Macaca mulatta ARPC1A (Actin-related protein 2/3 complex subunit) [H9FNS7]

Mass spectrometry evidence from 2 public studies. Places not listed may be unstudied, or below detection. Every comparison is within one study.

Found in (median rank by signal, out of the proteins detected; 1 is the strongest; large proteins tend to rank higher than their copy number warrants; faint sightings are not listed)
- hippocampus | rank 340 of 5800 (1 study)
- frontal pole | rank 400 of 6000 (1 study)
- supramarginal gyrus | rank 500 of 6200 (1 study)
- superior temporal gyrus | rank 530 of 6000 (1 study)
- hypothalamus | rank 590 of 6100 (1 study)
- femoral artery | rank 580 of 3500 (1 study)
- uterus | rank 720 of 4800 (1 study)
- pituitary gland | rank 940 of 7200 (1 study)
- fallopian tube | rank 960 of 6400 (1 study)
- carotid artery | rank 920 of 4500 (1 study)
- femoral vein | rank 860 of 3300 (1 study)
- thyroid gland | rank 1200 of 5000 (1 study)
- cecum | rank 1400 of 6500 (1 study)
- kidney | rank 1400 of 5900 (1 study)
- entorhinal cortex | rank 640 of 1300 (1 study)
- ileocecum | rank 1300 of 5300 (1 study)
- dorsolateral prefrontal cortex | rank 650 of 1100 (1 study)
- lung | rank 1600 of 6200 (1 study)
- duodenum | rank 1600 of 5900 (1 study)
- primary visual cortex | rank 730 of 1200 (1 study)
- pancreas | rank 1600 of 5300 (1 study)
- aortic arch | rank 1500 of 4800 (1 study)
- skin of back | rank 1600 of 5300 (1 study)
- spleen | rank 1900 of 6400 (1 study)
- heart | rank 1400 of 3300 (1 study)
- ovary | rank 1700 of 4400 (1 study)
- adrenal gland | rank 2300 of 7100 (1 study)
- liver | rank 2600 of 4900 (1 study)